== Mycobacterium tuberculosis Large ribosomal subunit protein bL25 (rplY) ==

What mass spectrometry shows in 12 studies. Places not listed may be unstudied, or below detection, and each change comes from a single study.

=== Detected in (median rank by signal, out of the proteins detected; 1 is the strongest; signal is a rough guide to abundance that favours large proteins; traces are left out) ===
- cultured cells	rank 340 of 2000 (11 studies, middle half 140 to 680)

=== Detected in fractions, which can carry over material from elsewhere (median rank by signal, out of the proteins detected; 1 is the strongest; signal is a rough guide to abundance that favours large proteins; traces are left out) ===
- cultured cells, inner membrane domain	rank 47 of 570 (1 study)

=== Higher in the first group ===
- zinc-limited vs zinc-replete medium [Mycobacterium tuberculosis H37Rv cultures in Sauton's medium]: 4× (n=3)

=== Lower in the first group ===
- acid stress pH 4.5 vs pH 6.5 [cell lysate of Mycobacterium tuberculosis clinical isolate S169 cultures]: 2× (n=3)